# RPL10A Ribosomal protein, Equus caballus [A0A9L0TBX2]

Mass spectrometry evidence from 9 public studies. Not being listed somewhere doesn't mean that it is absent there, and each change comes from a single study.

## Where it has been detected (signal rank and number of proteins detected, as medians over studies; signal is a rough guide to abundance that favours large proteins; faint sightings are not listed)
  endometrium	rank 280 of 2000 (1 study)
  articular cartilage	rank 460 of 3000 (1 study)
  deep digital flexor tendon	rank 550 of 3900 (1 study)
  right ventricle	rank 620 of 4600 (1 study)
  common digital extensor tendon	rank 610 of 3800 (1 study)
  superficial digital flexor tendon	rank 670 of 4600 (1 study)
  yolk sac fluid	rank 350 of 660 (1 study)
  right atrium	rank 870 of 3900 (2 studies, 750 to 1000)
  myofibroblasts	rank 890 of 3200 (1 study)
  left atrium	rank 910 of 3100 (3 studies, 600 to 1000)
  dental pulp	rank 500 of 880 (1 study)
  left ventricle	rank 1000 of 3600 (2 studies, 670 to 1400)